## med24, Mediator of RNA polymerase II transcription subunit 24, Danio rerio [Q2PW47]

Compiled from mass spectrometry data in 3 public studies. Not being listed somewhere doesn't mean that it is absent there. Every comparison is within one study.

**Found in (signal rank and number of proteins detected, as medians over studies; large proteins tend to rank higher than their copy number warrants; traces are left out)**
* larval trunk	no. 4100 of 6800 (1 study)
* PAC2 cells	no. 4000 of 6400 (1 study)
* embryo	no. 4800 of 7700 (1 study)